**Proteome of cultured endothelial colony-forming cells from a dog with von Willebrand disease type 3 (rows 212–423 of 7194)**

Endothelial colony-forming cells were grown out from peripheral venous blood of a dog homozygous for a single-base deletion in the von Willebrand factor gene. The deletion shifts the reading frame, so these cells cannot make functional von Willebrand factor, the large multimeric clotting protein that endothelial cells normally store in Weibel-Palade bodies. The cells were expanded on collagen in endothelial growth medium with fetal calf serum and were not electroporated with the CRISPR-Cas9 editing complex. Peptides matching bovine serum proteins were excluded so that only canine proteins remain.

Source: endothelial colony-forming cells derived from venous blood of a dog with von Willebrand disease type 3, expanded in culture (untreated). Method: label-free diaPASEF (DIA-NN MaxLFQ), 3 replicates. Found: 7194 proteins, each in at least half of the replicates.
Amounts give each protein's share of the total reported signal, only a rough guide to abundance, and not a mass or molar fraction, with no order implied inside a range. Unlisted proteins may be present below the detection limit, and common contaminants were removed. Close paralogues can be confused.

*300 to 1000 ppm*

| gene | protein id | protein name |
| --- | --- | --- |
| A0A8C0LX68 | A0A8C0LX68 | Rab GDP dissociation inhibitor |
| A0A8C0MAN8 | A0A8C0MAN8 | AHNAK nucleoprotein 2 |
| A0A8C0QCH4 | A0A8C0QCH4 | Tr-type G domain-containing protein |
| A0A8C0RHY2 | A0A8C0RHY2 | ATP synthase F(1) complex subunit alpha, mitochondrial |
| A0A8C0SJR7 | A0A8C0SJR7 | Enhancer of rudimentary homolog |
| A0A8C0TII6 | A0A8C0TII6 | EH domain-containing protein 1 |
| A0A8C0TM29 | A0A8C0TM29 | Tropomyosin alpha-4 chain |
| A0A8C0YZP0 | A0A8C0YZP0 | Myotrophin |
| A0A8I3NUP2 | A0A8I3NUP2 | ATP synthase peripheral stalk subunit d, mitochondrial |
| A0A8P0PPR7 | A0A8P0PPR7 | malate dehydrogenase |
| ACO2 | A0A8C0P9S0 | Aconitate hydratase, mitochondrial |
| ACTN1 | A0A8C0SG02 | Actinin alpha 1 |
| ACTR2 | A0A8C0Q5W7 | Actin-related protein 2 |
| ACTR3 | A0A8C0NZT0 | Actin related protein 3 |
| ACVRL1 | A0A7I8AUV5 | Activin receptor type-1-like |
| ADGRG6 | A0A8C0LTA5 | Adhesion G-protein coupled receptor G6 |
| ADPGK | A0A8I3PVY7 | ADP-dependent glucokinase |
| ANXA6 | A0A8C0QLF8 | Annexin |
| ARF6 | A0A8C0LQW9 | ADP-ribosylation factor-like protein 14 |
| ARPC2 | A0A8C0THE8 | Arp2/3 complex 34 kDa subunit |
| ARPC3 | A0A8C0RRY4 | Actin-related protein 2/3 complex subunit 3 |
| ARPC4 | A0A8C0TNK7 | Actin-related protein 2/3 complex subunit 4 |
| ATP1A1 | A0A8C0MD48 | Sodium/potassium-transporting ATPase subunit alpha |
| BANF1 | A0A8C0SLN6 | Barrier-to-autointegration factor |
| CALU | A0A8I3PU47 | Calumenin |
| CANX | A0A8C0MIA8 | Calnexin |
| CAPG | A0A8I3NQW0 | Macrophage-capping protein |
| CAPZA1 | A0A8C0SIZ0 | F-actin-capping protein subunit alpha |
| CAPZA2 | A0A8I3N536 | F-actin-capping protein subunit alpha-2 |
| CAPZB | A0A8I3MQR3 | F-actin-capping protein subunit beta |
| CAVIN3 | A0A8C0T6M0 | Caveolae associated protein 3 |
| CCT8 | A0A8I3S0W8 | T-complex protein 1 subunit theta |
| CD2BP2 | A0A8C0SM53 | CD2 antigen cytoplasmic tail-binding protein 2 |
| CD44 | A0A8C0SRQ8 | CD44 antigen |
| CLTC | A0A8C0MFZ6 | Clathrin heavy chain |
| CNN3 | A0A8C0NC96 | Calponin |
| COX2 | A0A060H4R6 | Cytochrome c oxidase subunit 2 |
| COX4I1 | A0A8C0NS51 | Cytochrome c oxidase subunit 4 |
| COX5B | A0A8C0Z1D7 | Cytochrome c oxidase subunit 5B, mitochondrial |
| CRIP1 | A0A8C0Q1G2 | Cysteine-rich protein 1 |
| CRYAB | A0A8C0Q8G4 | Alpha-crystallin B chain |
| CS | A0A8C0Q4T7 | Citrate synthase |
| CSRP1 | A0A8C0LSF6 | Cysteine and glycine-rich protein 1 |
| CSTB | A0A8C0PP51 | Cystatin B |
| CTDP1 | A0A8C0LYS3 | RNA polymerase II subunit A C-terminal domain phosphatase |
| CTSC | A0A8C0N2E4 | Dipeptidyl peptidase 1 |
| CYB5R3 | A0A8C0SN10 | NADH-cytochrome b5 reductase |
| DDX17 | A0A8C0QAA0 | RNA helicase |
| DDX31 | A0A8I3P2R9 | ATP-dependent RNA helicase |
| DDX39A | A0A8C0MN98 | Spliceosome RNA helicase DDX39B |
| EEF1D | A0A8C0PR55 | Elongation factor 1-delta |
| EEF1G | A0A8C0TD64 | Elongation factor 1-gamma |
| EHD2 | A0A8C0PSB6 | EH domain containing 2 |
| EHD4 | A0A8C0SCG2 | EH domain containing 4 |
| EIF4A3 | A0A8C0RW66 | Eukaryotic initiation factor 4A-III |
| EPN2 | A0A8C0PYY7 | Epsin 2 |
| EZR | A0A8C0NAG2 | Ezrin |
| FABP4 | A0A8C0RHQ5 | Cytosolic fatty-acid binding proteins domain-containing protein |
| FABP5 | A0A8C0NB29 | Fatty acid binding protein 5 |
| FAM114A2 | A0A8C0MIK1 | Family with sequence similarity 114 member A2 |
| FAU | A0A8C0MSS6 | Ubiquitin-like protein FUBI |
| FKBP10 | A0A8C0YU11 | peptidylprolyl isomerase |
| FKBP9 | A0A8C0RZR3 | peptidylprolyl isomerase |
| FLNC | A0A8C0PX66 | Filamin C |
| FSCN1 | A0A8I3NPK1 | Fascin |
| FXR2 | A0A8I3S3X5 | diamine N-acetyltransferase |
| GGCX | A0A8C0MWR7 | Vitamin K-dependent gamma-carboxylase |
| GLUD1 | A0A8C0S8K7 | Glutamate dehydrogenase 1, mitochondrial |
| GNAI2 | A0A8P0PIJ3 | Guanine nucleotide-binding protein G(i) subunit alpha-2 |
| GNB1 | A0A8I3NZ00 | G protein subunit beta 1 |
| GNG12 | A0A8C0Q8X1 | Guanine nucleotide-binding protein subunit gamma |
| GNS | A0A8C0TCU5 | N-acetylglucosamine-6-sulfatase |
| GPX1 | A0A8C0Z292 | Glutathione peroxidase |
| HCFC1 | A0A8I3Q080 | Host cell factor 1 |
| HNRNPAB | A0A8C0MDX4 | Heterogeneous nuclear ribonucleoprotein A/B |
| HNRNPC | A0A8P0PG44 | RRM domain-containing protein |
| HNRNPDL | A0A8I3P891 | Heterogeneous nuclear ribonucleoprotein D-like |
| HNRNPF | A0A8C0NZN5 | Heteroous nuclear ribonucleoprotein F |
| HNRNPR | A0A8C0M170 | Heteroous nuclear ribonucleoprotein R |
| HSPA9 | A0A8C0MCJ9 | Stress-70 protein, mitochondrial |
| HSPD1 | A0A8C0TC09 | 60 kDa heat shock protein, mitochondrial |
| IQGAP1 | A0A8C0RAA7 | Ras GTPase-activating-like protein IQGAP1 |
| ITGA5 | A0A8I3S2B2 | Integrin subunit alpha 5 |
| KCTD12 | A0A8C0MPB0 | Potassium channel tetramerization domain containing 12 |
| KPNB1 | A0A8C0M352 | Importin subunit beta-1 |
| LAMTOR2 | A0A8C0TCX0 | Ragulator complex protein LAMTOR2 |
| LASP1 | A0A8C0M9V5 | LIM and SH3 domain protein 1 |
| LDHB | A0A8C0Z6I0 | L-lactate dehydrogenase |
| LGALS3 | A0A8C0M3X2 | Galectin |
| LOC100856299 | A0A8C0PS63 | 60S ribosomal protein L6 |
| LOC100856765 | A0A8C0TUK0 | Large ribosomal subunit protein uL4 |
| LOC106558335 | A0A8C0SAV2 | Large ribosomal subunit protein eL21 |
| LOC106559375 | A0A8P0STM3 | Large ribosomal subunit protein uL22 |
| LOC119863903 | A0A8C0Z3L6 | Cytochrome c oxidase subunit 7A2, mitochondrial |
| LOC119864569 | A0A8C0PY36 | Proteasome subunit alpha type |
| LOC119864697 | A0A8C0NQB7 | 60S ribosomal protein L18a |
| LOC119866566 | A0A8I3PHC9 | RRM domain-containing protein |
| LOC119868838 | A0A8C0PL03 | Septin-2 |
| LOC119870132 | A0A8C0LX77 | Large ribosomal subunit protein eL28 |
| LOC119876172 | A0A8C0RI85 | 40S ribosomal protein S21 |
| LOC119878057 | A0A8C0SNS3 | RB binding protein 7, chromatin remodeling factor |
| LOC119881401 | A0A8C0LZ22 | 40S ribosomal protein S24 |
| LOC119881459 | A0A8C0NX72 | small monomeric GTPase |
| LOC119881628 | A0A8C0MPI1 | Malate dehydrogenase |
| LOC119881714 | A0A8C0T3A6 | ST13 Hsp70 interacting protein |
| LOC403934 | A0A8I3MRX7 | Cell division control protein 42 homolog |
| LOC486183 | A0A8C0RAK1 | 60S ribosomal protein L27 |
| LOC607889 | A0A8C0PTA7 | UBC core domain-containing protein |
| LOC608750 | A0A8C0MRX8 | Large ribosomal subunit protein uL18 |
| LOC612644 | A0A8C0MH12 | Cytochrome c oxidase subunit |
| MACF1 | A0A8C0T980 | Microtubule actin crosslinking factor 1 |
| MACROH2A1 | A0A8C0S4U0 | Core histone macro-H2A |
| MAP4 | A0A8P0NEQ4 | Microtubule-associated protein |
| MAPRE1 | A0A8C0RYJ4 | Microtubule-associated protein RP/EB family member 1 |
| MFSD10 | A0A8C0R9Z6 | Major facilitator superfamily domain containing 10 |
| MGST3 | A0A8C0T101 | Glutathione S-transferase 3, mitochondrial |
| MTIF2 | A0A8C0RTA4 | Translation initiation factor IF-2, mitochondrial |
| MTPN | A0A8I3NA11 | Myotrophin |
| MYO1C | A0A8C0PUG5 | Unconventional myosin-Ic |
| MYO5A | A0A8C0P5X6 | Unconventional myosin-Va |
| NAT10 | A0A8C0P9F5 | RNA cytidine acetyltransferase |
| NDRG1 | A0A8C0NZL8 | N-myc downstream regulated 1 |
| NIBAN2 | A0A8C0T1Y9 | Protein Niban 2 |
| NME2 | A0A8I3NVY9 | Nucleoside diphosphate kinase |
| NSUN4 | A0A8C0P7Z6 | 5-cytosine rRNA methyltransferase NSUN4 |
| PAFAH1B2 | A0A8C0MBB3 | Platelet-activating factor acetylhydrolase IB subunit alpha2 |
| PAFAH1B3 | A0A8C0QF48 | Platelet-activating factor acetylhydrolase IB subunit alpha1 |
| PDIA4 | A0A8I3NL88 | Protein disulfide-isomerase A4 |
| PGM2 | A0A8C0PRW0 | Phosphopentomutase |
| PLD2 | A0A8C0MYC8 | Phospholipase |
| PRDX3 | A0A8C0PE26 | Thioredoxin-dependent peroxide reductase, mitochondrial |
| PRMT1 | A0A8C0YZY6 | type I protein arginine methyltransferase |
| PRPF8 | A0A8C0NBM6 | Pre-mRNA-processing-splicing factor 8 |
| PSMA7 | A0A8C0TD63 | Proteasome subunit alpha type |
| PTBP1 | A0A8C0S8M8 | Polypyrimidine tract-binding protein 1 |
| PTGIS | A0A8C0S5V8 | Prostacyclin synthase |
| PTK2 | A0A8C0QNY6 | Focal adhesion kinase 1 |
| PYCR1 | A0A8I3N5F9 | Pyrroline-5-carboxylate reductase |
| Q2TUW3 | Q2TUW3 | High mobility group protein HMG-I/HMG-Y |
| RAB11B | A0A8C0NVN4 | small monomeric GTPase |
| RAB14 | A0A8I3NXU2 | Ras-related protein Rab-14 |
| RAB1A | A0A8C0NM11 | RAB1A, member RAS onco family |
| RACK1 | A0A8C0N4R3 | Small ribosomal subunit protein RACK1 |
| RALA | A0A8C0M811 | small monomeric GTPase |
| RAP1B | A0A8C0TII5 | small monomeric GTPase |
| RHOA | A0A8C0T4F4 | Ras homolog family member A |
| RHOB | A0A8I3P075 | Ras homolog family member B |
| RNH1 | A0A8C0Z4Z0 | Ribonuclease inhibitor |
| RO60 | A0A8I3PKJ0 | RNA-binding protein RO60 |
| RPAP3 | A0A8C0PDZ6 | RNA polymerase II-associated protein 3 |
| RPL10 | A0A8C0TBM4 | Ribosomal protein L10 |
| RPL10A | A0A8C0SRI0 | Ribosomal protein |
| RPL11 | A0A8C0PX54 | Elongin-A |
| RPL12 | A0A8C0RGB7 | Large ribosomal subunit protein uL11 |
| RPL13A | A0A8C0T1U3 | Large ribosomal subunit protein uL13 |
| RPL14 | A0A8C0RIY8 | Large ribosomal subunit protein eL14 |
| RPL15 | A0A8I3S1A1 | Ribosomal protein L15 |
| RPL18 | A0A8C0PP72 | Ribosomal protein L18 |
| RPL22 | A0A8C0MDD5 | Large ribosomal subunit protein eL22 |
| RPL24 | A0A8C0NRA6 | Large ribosomal subunit protein eL24 |
| RPL3 | A0A8C0Q751 | Large ribosomal subunit protein uL3 |
| RPL30 | A0A8C0RLZ2 | Large ribosomal subunit protein eL30 |
| RPL32 | A0A8C0TE49 | Ribosomal protein L32 |
| RPL36 | A0A8C0TWB6 | 60S ribosomal protein L36 |
| RPL8 | A0A8C0MCJ3 | Large ribosomal subunit protein uL2 |
| RPS10 | A0A8C0M508 | Small ribosomal subunit protein eS10 |
| RPS12 | A0A8C0MET8 | 40S ribosomal protein S12 |
| RPS14 | A0A8C0M169 | Small ribosomal subunit protein uS11 |
| RPS19 | A0A8I3MMC1 | Small ribosomal subunit protein eS19 |
| RPS2 | A0A8C0RPG9 | Small ribosomal subunit protein uS5 |
| RPS25 | A0A8C0TC47 | 40S ribosomal protein S25 |
| RPS3 | A0A8C0NLM2 | Ribosomal protein S3 |
| RPS3A | A0A8P0TSC6 | Small ribosomal subunit protein eS1 |
| RPS5 | A0A8C0LSD9 | Small ribosomal subunit protein uS7 |
| RPS6KA3 | A0A8C0P3C9 | Ribosomal protein S6 kinase |
| RPS7 | A0A8C0Q0X5 | 40S ribosomal protein S7 |
| RPSA | A0A8C0NXQ2 | Small ribosomal subunit protein uS2 |
| SEC16A | A0A8C0SQX2 | Protein transport protein sec16 |
| SERPINB6 | A0A8C0T4H2 | Serpin B6 |
| SET | A0A8C0SC69 | SET nuclear proto-onco |
| SETD7 | A0A8C0NI41 | Histone-lysine N-methyltransferase SETD7 |
| SFPQ | A0A8C0RL84 | Splicing factor proline and glutamine rich |
| SH3BGRL3 | A0A8C0NBN1 | SH3 domain-binding glutamic acid-rich-like protein 3 |
| SLC25A3 | A0A8C0P0S3 | Solute carrier family 25 member 3 |
| SOD2 | A0A346M2B1 | Superoxide dismutase |
| SRSF1 | A0A8C0MXP1 | Serine/arginine-rich splicing factor 1 |
| SRSF2 | A0A8C0M746 | Serine/arginine-rich splicing factor 2 |
| SRSF3 | A0A8C0T4S8 | Serine/arginine-rich splicing factor 3 |
| STIP1 | A0A8C0RH53 | Stress-induced-phosphoprotein 1 |
| STOM | A0A8C0NIZ2 | Stomatin |
| TBK1 | A0A8C0N4Q0 | Serine/threonine-protein kinase TBK1 |
| TLN1 | A0A8C0SER8 | Talin 1 |
| TMEM109 | A0A8C0Q9N2 | Transmembrane protein 109 |
| TPR | A0A8I3MZ55 | Nucleoprotein TPR |
| TPT1 | A0A8C0PBZ8 | Translationally-controlled tumor protein |
| TUT7 | A0A8C0PL51 | RNA uridylyltransferase |
| TXNDC5 | A0A8I3S2V9 | Thioredoxin domain-containing protein 5 |
| UBE2D3 | A0A8C0P959 | Ubiquitin conjugating enzyme E2 D3 |
| UCHL1 | A0A8P0NHJ2 | Ubiquitin carboxyl-terminal hydrolase |
| UPP1 | A0A8C0N440 | Uridine phosphorylase 1 |
| USP14 | A0A8C0NL24 | Ubiquitin carboxyl-terminal hydrolase |
| USP24 | A0A8C0T6C1 | Ubiquitin carboxyl-terminal hydrolase 24 |
| USP39 | A0A8C0Q6J3 | Ubiquitin carboxyl-terminal hydrolase 39 |
| VAPA | A0A8C0RD97 | Vesicle-associated membrane protein-associated protein A |
| VCL | A0A8C0Q119 | Vinculin |
| VDAC3 | A0A8C0P3D0 | Non-selective voltage-gated ion channel VDAC3 |
| VPS13A | A0A8C0LWN5 | Vacuolar protein sorting 13 homolog A |
| WARS1 | A0A8C0MLF5 | Tryptophan--tRNA ligase, cytoplasmic |
| WDR1 | A0A5K1UTD0 | WD repeat-containing protein 1 |
| YBX1 | A0A8C0PEW6 | Y-box binding protein 1 |
| YWHAG | A0A8C0MSV9 | Tyrosine 3-monooxygenase/tryptophan 5-monooxygenase activation protein gamma |
| YWHAQ | A0A8C0MGJ0 | 14-3-3 protein theta |